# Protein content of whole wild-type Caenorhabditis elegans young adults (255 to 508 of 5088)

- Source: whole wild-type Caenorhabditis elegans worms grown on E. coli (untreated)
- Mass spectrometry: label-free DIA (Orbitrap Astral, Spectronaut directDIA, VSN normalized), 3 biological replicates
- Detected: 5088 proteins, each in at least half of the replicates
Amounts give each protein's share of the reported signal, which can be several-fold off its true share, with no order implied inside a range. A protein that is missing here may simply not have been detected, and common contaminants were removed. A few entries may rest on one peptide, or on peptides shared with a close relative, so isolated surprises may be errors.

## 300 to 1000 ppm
- aagr-3 (Glucosidase II subunit alpha)
- aars-2 (Alanine--tRNA ligase, cytoplasmic)
- abcf-2 (ABC transporter domain-containing protein)
- acbp-1 (Acyl-CoA-binding protein homolog 1)
- acdh-10 (Probable medium-chain specific acyl-CoA dehydrogenase 10, mitochondrial)
- acdh-12 (Very long-chain specific acyl-CoA dehydrogenase, mitochondrial)
- acdh-7 (Medium-chain specific acyl-CoA dehydrogenase, mitochondrial)
- aco-1 (Cytoplasmic aconitate hydratase)
- acp-6 (Histidine phosphatase family protein)
- adss-1 (Adenylosuccinate synthetase)
- ahsa-1 (Activator of Hsp90 ATPase AHSA1-like N-terminal domain-containing protein)
- alh-12 (Aldehyde dehydrogenase domain-containing protein)
- alh-9 (Putative aldehyde dehydrogenase family 7 member A1 homolog)
- anc-1 (Nuclear anchorage protein 1)
- arf-5 (ADP-ribosylation factor)
- asb-1 (ATP synthase F(0) complex subunit B1, mitochondrial)
- asb-2 (ATP synthase F(0) complex subunit B2, mitochondrial)
- asg-2 (Probable ATP synthase subunit g 2, mitochondrial)
- asp-2 (Peptidase A1 domain-containing protein)
- asp-4 (Aspartic protease 4)
- atad-3 (ATPase family AAA domain-containing protein 3)
- attf-2 (AT hook Transcription Factor family)
- B0272.3 (Probable 3-hydroxyacyl-CoA dehydrogenase B0272.3)
- bcat-1 (Branched-chain-amino-acid aminotransferase, cytosolic)
- C05C10.3 (Probable succinyl-CoA:3-ketoacid coenzyme A transferase, mitochondrial)
- C14B9.10 (Complex III subunit 9)
- C16A3.5 (NADH dehydrogenase [ubiquinone] 1 beta subcomplex subunit 9)
- C23G10.2 (RutC family protein C23G10.2)
- C32D5.8 (protein-disulfide reductase)
- C36A4.4 (Probable UDP-N-acetylglucosamine pyrophosphorylase)
- cct-1 (T-complex protein 1 subunit alpha)
- cct-3 (T-complex protein 1 subunit gamma)
- cct-4 (T-complex protein 1 subunit delta)
- cct-5 (T-complex protein 1 subunit epsilon)
- cct-7 (T-complex protein 1 subunit eta)
- cct-8 (T-complex protein 1 subunit theta)
- CELE_D1054.10 (DUF1525 domain-containing protein)
- CELE_E02D9.1 (K Homology domain-containing protein)
- CELE_F29B9.11 (Cytochrome c oxidase polypeptide VIIc)
- CELE_F42A10.5 (Protein CDV3 homolog)
- CELE_F44E5.1 (ATP synthase subunit e, mitochondrial)
- CELE_F46H5.7 (AMPK1_CBM domain-containing protein)
- CELE_F53F1.2 (NADP-dependent oxidoreductase domain-containing protein)
- CELE_F56F11.4 (AAA+ ATPase domain-containing protein)
- CELE_H03A11.2 (NLPC_P60 domain-containing protein)
- CELE_R05H5.3 (protein-disulfide reductase)
- CELE_R07E4.3 (Cytochrome b-c1 complex subunit 8)
- CELE_R144.11 (DUF5683 domain-containing protein)
- CELE_T14G8.3 (Hypoxia up-regulated protein 1)
- CELE_W08E12.7 (Peptidase M24 domain-containing protein)
- CELE_Y105C5B.5 (DUF4440 domain-containing protein)
- CELE_Y37E3.17 (Dimethylglycine dehydrogenase, mitochondrial)
- CELE_Y39G8B.1 (NADP-dependent oxidoreductase domain-containing protein)
- CELE_Y47G6A.22 (DeHydrogenases, Short chain)
- CELE_Y53G8AR.6 (SAP domain-containing protein)
- CELE_ZK1321.4 (PDZ domain-containing protein)
- chc-1 (Probable clathrin heavy chain 1)
- clic-1 (Clathrin light chain)
- clik-2 (Calponin-like protein clik-2)
- clik-3 (CaLponIn-liKe proteins)
- cmd-1 (Calmodulin)
- cox-5A (Cytochrome c oxidase subunit 5A, mitochondrial)
- cox-6A (Cytochrome c oxidase subunit 6A, mitochondrial)
- cox-6c (Mitochondrial cytochrome c oxidase subunit VIc/VIIs domain-containing protein)
- cpl-1 (Cathepsin L-like)
- cpr-6 (Cathepsin B-like cysteine proteinase 6)
- cri-3 (Conserved regulator of innate immunity protein 3)
- csr-1 (Piwi domain-containing protein)
- ctc-2 (Cytochrome c oxidase subunit 2)
- ctl-1 (Catalase-2)
- ctl-2 (Peroxisomal catalase 1)
- ctsa-1.1 (Serine carboxypeptidase ctsa-1.1)
- ctsa-2 (Carboxypeptidase)
- cysl-1 (Cysteine synthase 1)
- daf-22 (Non-specific lipid-transfer protein-like 2)
- daf-41 (Co-chaperone protein daf-41)
- dars-1 (Aspartate--tRNA ligase, cytoplasmic)
- dbt-1 (Lipoamide acyltransferase component of branched-chain alpha-keto acid dehydrogenase complex, mitochondrial)
- dct-18 (DAF-16/FOXO Controlled, germline Tumor affecting)
- ddx-17 (RNA helicase)
- decr-1.1 (Uncharacterized oxidoreductase F53C11.3)
- dhs-25 (Estradiol 17-beta-dehydrogenase 8)
- dhs-28 (SCP2 domain-containing protein)
- dkc-1 (Putative H/ACA ribonucleoprotein complex subunit 4)
- dld-1 (Dihydrolipoyl dehydrogenase, mitochondrial)
- dpf-5 (acylaminoacyl-peptidase)
- ears-1 (glutamate--tRNA ligase)
- eat-6 (Sodium/potassium-transporting ATPase subunit alpha)
- ech-1.2 (Enoyl-CoA hydratase)
- eif-3.j (Eukaryotic translation initiation factor 3 30 kDa subunit)
- eif-4a3 (RNA helicase)
- eif-6 (Eukaryotic translation initiation factor 6)
- erfa-1 (Eukaryotic peptide chain release factor subunit 1)
- erfa-3 (Eukaryotic peptide chain release factor GTP-binding subunit)
- erm-1 (Moesin/ezrin/radixin homolog 1)
- exc-15 (NADP-dependent oxidoreductase domain-containing protein)
- F49C12.11 (Translation machinery-associated protein 7 homolog)
- F53E2.2 (Actin-depolymerizing factor 1, isoforms a/b)
- fah-1 (Fumarylacetoacetase)
- far-6 (Fatty-acid and retinol-binding protein 1)
- fbp-1 (fructose-bisphosphatase)
- fcd-2 (FANCD2)
- fkb-2 (peptidylprolyl isomerase)
- fkb-6 (peptidylprolyl isomerase)
- ftn-2 (Ferritin)
- garr-1 (Probable H/ACA ribonucleoprotein complex subunit 1-like protein)
- gcsh-2 (Glycine cleavage system H protein)
- gcy-23 (Receptor-type guanylate cyclase gcy-23)
- gdi-1 (Rab GDP dissociation inhibitor)
- gln-3 (Glutamine synthetase)
- glp-4 (Valine--tRNA ligase)
- glrx-10 (Glutaredoxin-1)
- gmpr-1 (GMP reductase)
- gpx-2 (Glutathione peroxidase 2)
- gst-1 (Glutathione S-transferase P)
- gst-7 (Probable glutathione S-transferase 7)
- gyg-1 (Glycogenin-1)
- hach-1 (3-hydroxyisobutyryl-CoA hydrolase, mitochondrial)
- hadb-1 (Probable 3-ketoacyl-CoA thiolase)
- hip-1 (STI1 domain-containing protein)
- hmg-1.1 (HMG box domain-containing protein)
- hpd-1 (4-hydroxyphenylpyruvate dioxygenase)
- hrpk-1 (Heterogeneous nuclear ribonucleoprotein K homolog)
- hsp-25 (SHSP domain-containing protein)
- ifa-1 (Intermediate filament protein ifa-1)
- ifa-4 (Intermediate filament protein ifa-4)
- imb-3 (Importin N-terminal domain-containing protein)
- immt-1 (MICOS complex subunit MIC60-1)
- ivd-1 (Isovaleryl-CoA dehydrogenase, mitochondrial)
- kars-1 (Lysine--tRNA ligase)
- kdp-1 (KASH (Klarsicht/ANC-1/Syne Homology) Domain Protein)
- laf-1 (ATP-dependent RNA helicase laf-1)
- lbp-9 (Fatty acid-binding protein homolog 9)
- lec-3 (32 kDa beta-galactoside-binding lectin lec-3)
- lec-4 (Galectin)
- let-767 (Very-long-chain 3-oxooacyl-coA reductase let-767)
- lfi-1 (Lin-5 (Five) Interacting protein)
- mai-2 (ATPase inhibitor mai-2, mitochondrial)
- maph-1.2 (Microtubule-associated protein futsch)
- mars-1 (Methionine--tRNA ligase, cytoplasmic)
- mccc-1 (Methylcrotonoyl-CoA carboxylase subunit alpha, mitochondrial)
- mccc-2 (Probable methylcrotonoyl-CoA carboxylase beta chain, mitochondrial)
- mlc-4 (Myosin regulatory light chain)
- mrpl-12 (Mitochondrial Ribosomal Protein, Large)
- msd-2 (MSP domain-containing protein)
- msp-10 (Major sperm protein 10/36/56/76)
- msp-78 (Major sperm protein 78)
- msra-1 (peptide-methionine (S)-S-oxide reductase)
- mtm-5 (Myotubularin-related protein 5)
- myo-1 (Myosin-1)
- myo-2 (Myosin-2)
- myo-3 (Myosin-3)
- ndab-2 (Acyl carrier protein)
- ndua-12 (Probable NADH dehydrogenase [ubiquinone] 1 alpha subcomplex subunit 12)
- ndua-2 (NADH dehydrogenase [ubiquinone] 1 alpha subcomplex subunit 2)
- ndua-5 (Probable NADH dehydrogenase [ubiquinone] 1 alpha subcomplex subunit 5)
- ndua-7 (NADH dehydrogenase [ubiquinone] 1 alpha subcomplex subunit 7)
- ndub-10 (NADH dehydrogenase [ubiquinone] 1 beta subcomplex subunit 10)
- nduf-9 (NADH dehydrogenase [ubiquinone] 1 alpha subcomplex subunit 9, mitochondrial)
- nep-17 (Peptidase_M13_N domain-containing protein)
- nol-56 (Nucleolar protein 56)
- nol-58 (Nop domain-containing protein)
- nuo-2 (NADH dehydrogenase [ubiquinone] iron-sulfur protein 3, mitochondrial)
- nuo-4 (NADH dehydrogenase [ubiquinone] 1 alpha subcomplex subunit 10, mitochondrial)
- oatr-1 (Probable ornithine aminotransferase, mitochondrial)
- pab-2 (Polyadenylate-binding protein)
- pam-1 (Puromycin-sensitive aminopeptidase)
- pas-1 (Proteasome subunit alpha type-6)
- pas-3 (Proteasome subunit alpha type-4)
- pas-4 (Proteasome subunit alpha type-7)
- pas-6 (Proteasome subunit alpha type-1)
- pas-7 (Proteasome subunit alpha type-3)
- pat-10 (EF-hand domain-containing protein)
- pat-12 (Protein pat-12)
- pbs-1 (Proteasome subunit beta)
- pbs-5 (Proteasome subunit pbs-5)
- pccb-1 (Propionyl-CoA carboxylase beta chain, mitochondrial)
- pdhb-1 (Pyruvate dehydrogenase E1 component subunit beta, mitochondrial)
- pdi-6 (Protein disulfide-isomerase A6 homolog)
- perm-4 (PERMeable eggshell)
- pes-9 (Peptidase M20 dimerisation domain-containing protein)
- pfd-3 (Probable prefoldin subunit 3)
- pgk-1 (Probable phosphoglycerate kinase)
- pgl-1 (Guanyl-specific ribonuclease pgl-1)
- pgm-1 (phosphoglucomutase (alpha-D-glucose-1,6-bisphosphate-dependent))
- phb-2 (Mitochondrial prohibitin complex protein 2)
- phdh-1 (D-3-phosphoglycerate dehydrogenase)
- plp-1 (Transcriptional activator plp-1)
- pqn-22 (Zasp-like motif domain-containing protein)
- pqn-59 (Prion-like (glutamine/asparagine-rich) domain bearing protein pqn-59)
- prmt-1 (Protein arginine N-methyltransferase 1)
- pud-1.2 (Up-regulated in Daf-2 domain-containing protein)
- pyc-1 (Pyruvate carboxylase 1)
- pygl-1 (Alpha-1,4 glucan phosphorylase)
- R05D3.6 (Putative ATP synthase subunit epsilon, mitochondrial)
- R53.4 (Putative ATP synthase subunit f, mitochondrial)
- rab-11.1 (Ras-related protein rab-11.1)
- rad-23 (UV excision repair protein RAD23)
- ril-1 (RNAi-Induced Longevity)
- rmd-2 (TPR_REGION domain-containing protein)
- rnp-4 (RNA-binding protein rnp-4)
- rpl-11.1 (Large ribosomal subunit protein uL5A)
- rpl-11.2 (Large ribosomal subunit protein uL5B)
- rpl-18A (Large ribosomal subunit protein eL20)
- rpl-32 (Large ribosomal subunit protein eL32)
- rpl-38 (Large ribosomal subunit protein eL38)
- rpn-11 (26S proteasome non-ATPase regulatory subunit 14)
- rps-21 (Small ribosomal subunit protein eS21)
- rpt-3 (Probable 26S proteasome regulatory subunit 6B)
- rpt-5 (26S protease regulatory subunit 6A)
- rpt-6 (26S proteasome regulatory subunit 8)
- rsp-2 (Probable splicing factor, arginine/serine-rich 2)
- sams-3 (Probable S-adenosylmethionine synthase 3)
- sars-1 (Probable serine--tRNA ligase, cytoplasmic)
- skr-1 (Skp1-related protein)
- snr-1 (Small nuclear ribonucleoprotein Sm D3)
- snu-13 (Small nuclear ribonucleoprotein associated homolog 13)
- sod-2 (Superoxide dismutase [Mn] 1, mitochondrial)
- sqd-1 (RRM domain-containing protein)
- srv-32 (G-protein coupled receptors family 1 profile domain-containing protein)
- ssp-9 (Sperm-specific class P protein 9/11)
- suca-1 (Succinate--CoA ligase [ADP-forming] subunit beta, mitochondrial)
- sucl-1 (Succinate--CoA ligase [ADP/GDP-forming] subunit alpha, mitochondrial)
- sucl-2 (Succinate--CoA ligase)
- T20B12.7 (Anamorsin homolog)
- T22D1.3 (Inosine-5'-monophosphate dehydrogenase)
- tars-1 (Threonine--tRNA ligase, cytoplasmic)
- tba-2 (Tubulin alpha-2 chain)
- tcc-1 (Ribosome-binding protein 1)
- tiar-1 (Cytotoxic granule-associated RNA binding protein tiar-1)
- tppp-1 (Tubulin polymerization-promoting protein homolog)
- ttn-1 (Titin homolog)
- ttr-15 (Transthyretin-like protein 15)
- ttr-41 (Transthyretin-like family protein)
- ttr-45 (Transthyretin-like family protein)
- ttx-7 (Inositol monophosphatase ttx-7)
- uba-1 (E1 ubiquitin-activating enzyme)
- ucr-2.1 (Peptidase_M16 domain-containing protein)
- uev-1 (Ubiquitin-conjugating enzyme E2 variant 1)
- vha-10 (Probable V-type proton ATPase subunit G)
- vha-11 (V-type proton ATPase subunit C)
- vha-15 (Probable V-type proton ATPase subunit H 2)
- vha-9 (Probable V-type proton ATPase subunit F)
- Y48A6B.3 (Putative H/ACA ribonucleoprotein complex subunit 2-like protein)
- ZC434.8 (Probable arginine kinase ZC434.8)

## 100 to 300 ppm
- cap-1 (F-actin-capping protein subunit alpha)
- CELE_T25C12.3 (C-type LECtin)
- CELE_Y43F8B.1 (Prion-like-(Q/N-rich)-domain-bearing protein)
- epi-1 (Laminin-like protein epi-1)
- hrpa-1 (Heterogeneous nuclear ribonucleoprotein A1)
- pfd-1 (Probable prefoldin subunit 1)
- rpn-6.1 (Probable 26S proteasome regulatory subunit rpn-6.1)
- sca-1 (Calcium-transporting ATPase)
- zig-12 (Ig-like domain-containing protein)